## Human herpesvirus 1 UL32 (Packaging protein UL32)

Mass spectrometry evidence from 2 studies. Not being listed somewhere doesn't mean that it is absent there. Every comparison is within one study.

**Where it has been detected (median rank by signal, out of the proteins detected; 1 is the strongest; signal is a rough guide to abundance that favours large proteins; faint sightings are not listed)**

- monocyte-derived mature dendritic cells (Homo sapiens with Human alphaherpesvirus 1) — #2500 of 3900 (1 study)
- iPSC-derived neurons (Homo sapiens with Human alphaherpesvirus 1) — #4700 of 8400 (1 study)

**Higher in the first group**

- human iPSC-derived (KOLF2.1J) neurons differentiated for 21 days; HSV-1 (MOI 0.1, 5 days) vs mock infection: 30-fold (n=3)
- human iPSC-derived (KOLF2.1J) neurons differentiated for 21 days; HSV-1 (MOI 1, 5 days) vs mock infection: 32-fold (n=3)
- human iPSC-derived (KOLF2.1J) neurons differentiated for 21 days; HSV-1 (MOI 5, 5 days) vs mock infection: 30-fold (n=3)